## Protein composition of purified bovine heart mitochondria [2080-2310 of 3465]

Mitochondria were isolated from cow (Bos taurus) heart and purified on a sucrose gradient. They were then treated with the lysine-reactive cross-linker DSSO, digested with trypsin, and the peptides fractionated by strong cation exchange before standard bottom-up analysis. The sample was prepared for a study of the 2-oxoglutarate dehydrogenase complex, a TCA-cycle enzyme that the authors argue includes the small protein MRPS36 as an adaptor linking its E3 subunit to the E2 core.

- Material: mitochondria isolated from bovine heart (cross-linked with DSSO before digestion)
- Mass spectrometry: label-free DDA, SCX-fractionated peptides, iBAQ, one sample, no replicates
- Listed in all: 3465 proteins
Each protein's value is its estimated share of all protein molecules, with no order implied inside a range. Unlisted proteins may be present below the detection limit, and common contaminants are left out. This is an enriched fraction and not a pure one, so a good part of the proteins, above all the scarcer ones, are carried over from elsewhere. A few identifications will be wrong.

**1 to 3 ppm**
gene	protein
AARS	AARS protein
ACP1	Low molecular weight phosphotyrosine protein phosphatase
ADPGK	ADP-dependent glucokinase
AGT	Angiotensinogen
AHSA1	AHA1, activator of heat shock 90kDa protein ATPase homolog 1 (Yeast)
AIMP2	Aminoacyl tRNA synthase complex-interacting multifunctional protein 2
AIP	AH receptor-interacting protein
ALDOC	Fructose-bisphosphate aldolase
ALKBH7	Alpha-ketoglutarate-dependent dioxygenase alkB homolog 7, mitochondrial
ANKRD1	Ankyrin repeat domain-containing protein 1
ANXA7	Annexin A7
APEX1	DNA repair nuclease/redox regulator APEX1
APPL1	APPL1 protein
ARFGAP3	ADP-ribosylation factor GTPase-activating protein 3
ARL1	ADP-ribosylation factor-like protein 1
ARPC1B	Actin-related protein 2/3 complex subunit 1B
ATP6V1E1	V-type proton ATPase subunit E 1
ATPSCKMT	Family with sequence similarity 173 member B
BOLA2B	Uncharacterized protein
CACNB2	Voltage-dependent L-type calcium channel subunit beta-2
CCDC9B	Coiled-coil domain containing 9B
CD163	Scavenger receptor cysteine-rich type 1 protein M130
CD5L	CD5 molecule like
CFDP2	Craniofacial development protein 2
CHCHD1	Coiled-coil-helix-coiled-coil-helix domain containing 1
CLASP1	Cytoplasmic linker associated protein 1
CLASP2	Cytoplasmic linker associated protein 2
CLTA	Clathrin light chain A
CLUH	Clustered mitochondria protein homolog
CNPY2	Canopy 2 homolog (Zebrafish)
COPS3	COP9 signalosome complex subunit 3
COPS8	COP9 signalosome subunit 8
CORO6	Coronin
CPNE1	Copine-1
CPNE3	CPNE3 protein
CRELD1	Protein disulfide isomerase CRELD1
CRKL	CRK like proto-oncogene, adaptor protein
CRYBG3	Uncharacterized protein
CTNNA3	Catenin alpha 3
CTSC	Dipeptidyl peptidase 1
CTSZ	Cathepsin Z
CUL5	Cullin 5
DDAH1	N(G),N(G)-dimethylarginine dimethylaminohydrolase 1
DDT	D-dopachrome decarboxylase
DDX39B	Spliceosome RNA helicase DDX39B
DDX6	DEAD-box helicase 6
DEK	DEK protein
DENND4C	DENN domain containing 4C
DERL1	Derlin-1
DNAJC3	DnaJ homolog subfamily C member 3
DPY19L1	Dpy-19 like C-mannosyltransferase 1
DPYSL3	DPYSL3 protein
DTD1	D-aminoacyl-tRNA deacylase 1
EFTUD2	116 kDa U5 small nuclear ribonucleoprotein component
EIF2AK2	Eukaryotic translation initiation factor 2-alpha kinase 2
EIF3A	Eukaryotic translation initiation factor 3 subunit A
EIF3I	Eukaryotic translation initiation factor 3 subunit I
EMC7	Endoplasmic reticulum membrane protein complex subunit 7
ENPP4	Bis(5'-adenosyl)-triphosphatase ENPP4
EPRS	Glutamyl-prolyl-tRNA synthetase
ERO1A	ERO1-like protein alpha
F2	Prothrombin
FDPS	Farnesyl pyrophosphate synthase
FKBP7	Peptidylprolyl isomerase
FLII	FLII, actin remodeling protein
FXR2	FMR1 autosomal homolog 2
GDA	Guanine deaminase
GGT5	Gamma-glutamyltransferase 5
GLYCTK	Glycerate kinase
GNAQ	G protein subunit alpha q
GOLGB1	Golgin B1
GTPBP10	GTP-binding protein 10
HDGF	Hepatoma-derived growth factor
HDHD3	Haloacid dehalogenase-like hydrolase domain-containing protein 3
HTRA2	Serine protease HTRA2, mitochondrial
IDE	Insulin-degrading enzyme
IGFBP7	Insulin like growth factor binding protein 7
ILVBL	2-hydroxyacyl-CoA lyase 2
INPP5A	Inositol polyphosphate-5-phosphatase A
ITGAV	Integrin alpha-V
ITIH1	Inter-alpha-trypsin inhibitor heavy chain H1
ITIH4	Inter-alpha-trypsin inhibitor heavy chain H4
KCNJ4	Uncharacterized protein
KIF13A	Kinesin family member 13A
KLC1	KLC1 protein
LGALS3	Galectin
LGALS4	Galectin-4
LIPT1	Lipoyl amidotransferase LIPT1, mitochondrial
LMBRD1	Lysosomal cobalamin transport escort protein LMBD1
LMCD1	LIM and cysteine-rich domains protein 1
LOC100337390	Multidrug resistance-associated protein 4
LRIG1	Leucine rich repeats and immunoglobulin like domains 1
LRP1	LDL receptor related protein 1
LRRC17	Leucine rich repeat containing 17
LRRC39	Leucine-rich repeat-containing protein 39
LRRN4CL	LRRN4 C-terminal-like protein
LSM14A	Protein LSM14 homolog A
LSS	Lanosterol synthase
M6PR	Cation-dependent mannose-6-phosphate receptor
MACF1	Microtubule-actin crosslinking factor 1
MAP1B	Microtubule associated protein 1B
MAP2K1	MAP2K1 protein
MAPK1	Mitogen-activated protein kinase 1
MAPK14	Mitogen-activated protein kinase
MARS1	Methionine--tRNA ligase, cytoplasmic
MBP	Myelin basic protein
MCL1	MCL1 protein
METAP1D	Methionine aminopeptidase
MIEF2	Mitochondrial elongation factor 2
MLF1	Myeloid leukemia factor 1
MRPL52	Large ribosomal subunit protein mL52
MTRF1	Peptide chain release factor 1, mitochondrial
MYADML2	Myeloid-associated differentiation marker-like protein 2
MYLK3	Myosin light chain kinase 3
NAP1L1	Nucleosome assembly protein 1-like 1
NENF	Neudesin
NFIB	Nuclear factor 1 B-type
NFIC	Nuclear factor 1
NIF3L1	NIF3-like protein 1
NIPSNAP1	Nipsnap homolog 1
NIT1	Deaminated glutathione amidase
NRP1	Neuropilin
NUDCD3	NudC domain containing 3
NUDT19	Nudix hydrolase 19
NUP62	Nsp1_C domain-containing protein
OLFML1	Olfactomedin like 1
OSBPL2	Oxysterol-binding protein
OSGEPL1	Probable tRNA N6-adenosine threonylcarbamoyltransferase, mitochondrial
OTUD6B	OTU domain containing 6B
P3H1	LOC539976 protein
P4HA2	Prolyl 4-hydroxylase subunit alpha 2
PCOLCE	Procollagen C-endopeptidase enhancer
PCYT1A	Phosphate cytidylyltransferase 1, choline, alpha
PDCD5	Programmed cell death protein 5
PDCD6	PDCD6 protein
PELO	Protein pelota homolog
PFDN5	Prefoldin subunit 5
PFKL	ATP-dependent 6-phosphofructokinase, liver type
PGM2	Phosphoglucomutase 2
PHLDB1	Pleckstrin homology like domain family B member 1
PHOSPHO1	Phosphoethanolamine/phosphocholine phosphatase
PITPNA	Phosphatidylinositol transfer protein alpha isoform
PITPNB	Phosphatidylinositol transfer protein beta isoform
PLA2G1B	Phospholipase A2
PLOD1	Procollagen-lysine,2-oxoglutarate 5-dioxygenase 1
PLPP1	Phosphatidic acid phosphatase type 2A
PLXNB2	Plexin B2
POR	NADPH--cytochrome P450 reductase
PPFIBP1	PPFIA binding protein 1
PPID	Peptidyl-prolyl cis-trans isomerase D
PPP1R18	KIAA1949
PPP2R2A	Serine/threonine-protein phosphatase 2A 55 kDa regulatory subunit B
PRKAR2B	cAMP-dependent protein kinase type II-beta regulatory subunit
PRPF19	Pre-mRNA-processing factor 19
PRPF6	Pre-mRNA-processing factor 6
PSAP	Prosaposin
PSMC1	Proteasome (Prosome, macropain) 26S subunit, ATPase, 1
PSMC6	26S proteasome regulatory subunit 10B
PSMD2	26S proteasome non-ATPase regulatory subunit 2
PTP4A2	PTP4A2 protein
Q1LZF3	UPF0449 protein C19orf25 homolog
Q2KIU3	Protein HP-25 homolog 2
RAB2B	RAB2B, member RAS oncogene family
RAB3D	RAB3D, member RAS oncogene family
RALY	RALY heterogeneous nuclear ribonucleoprotein
RAPH1	Ras association (RalGDS/AF-6) and pleckstrin homology domains 1
RBBP7	Histone-binding protein RBBP7
RELA	RELA proto-oncogene, NF-kB subunit
RHAG	Ammonium transporter Rh type A
RMND1	Required for meiotic nuclear division 1 homolog
RNPS1	RNA-binding protein with serine-rich domain 1
RTCA	RNA 3'-terminal phosphate cyclase
S100B	Protein S100-B
SAFB	SAFB protein
SAP18	Histone deacetylase complex subunit SAP18
SARAF	Store-operated calcium entry-associated regulatory factor
SCAMP1	Secretory carrier-associated membrane protein
SCIN	Scinderin
SEC24C	SEC24 homolog C, COPII coat complex component
SEPTIN8	Septin-8
SEPTIN9	Septin 9
SF3B4	Splicing factor 3b subunit 4
SF3B6	Splicing factor 3B, 14 kDa subunit
SFXN5	Uncharacterized protein
SIRT4	NAD-dependent protein lipoamidase sirtuin-4, mitochondrial
SLC25A23	Solute carrier family 25 member 23
SLC25A25	Calcium-binding mitochondrial carrier protein SCaMC-2
SLC25A32	Solute carrier family 25 member 32
SLCO3A1	Solute carrier organic anion transporter family member 3A1
SLK	STE20 like kinase
SNRPB/SNRPN	Small nuclear ribonucleoprotein-associated protein B'
SNX12	SNX12 protein
SPNS1	Protein spinster homolog 1
SQSTM1	Sequestosome 1
SRSF1	Serine/arginine-rich splicing factor 1
STAT3	Signal transducer and activator of transcription 3
STAT5B	Signal transducer and activator of transcription 5B
STRN	Striatin
STRN3	Striatin-3
SYNE1	Spectrin repeat containing nuclear envelope protein 1
TACC1	Transforming acidic coiled-coil containing protein 1
TBL2	Transducin (Beta)-like 2
TFG	TFG protein
THBS4	Thrombospondin-4
TIMM17A	Mitochondrial import inner membrane translocase subunit TIM17
TMEM205	Transmembrane protein 205
TMEM30A	Cell cycle control protein 50A
TMLHE	Trimethyllysine dioxygenase, mitochondrial
TNKS1BP1	Tankyrase 1 binding protein 1
TNPO1	Transportin-1
TNS2	Tensin 2
TOP3B	DNA topoisomerase
TRA2B	Transformer-2 protein homolog beta
TRIM25	TRIM25 protein
TRIP10	Uncharacterized protein
TRMU	tRNA 5-methylaminomethyl-2-thiouridylate methyltransferase
TUBG2/TUBG1	Tubulin gamma-2 chain
UACA	Uveal autoantigen with coiled-coil domains and ankyrin repeats protein
UBA7	Ubiquitin like modifier activating enzyme 7
UBAC1	UBA domain containing 1
UBE2L3	Ubiquitin-conjugating enzyme E2 L3
UBE2M	NEDD8-conjugating enzyme Ubc12
UBXN6	UBX domain-containing protein 6
VARS2	Valyl-tRNA synthetase 2, mitochondrial
VPS26A	Vacuolar protein sorting-associated protein 26A
VPS37A	VPS37A, ESCRT-I subunit
WASHC5	WASH complex subunit 5
WDR82P1	WDR82P1 protein
XDH	Xanthine dehydrogenase/oxidase
XPNPEP1	Xaa-Pro aminopeptidase 1
XPO1	Exportin 1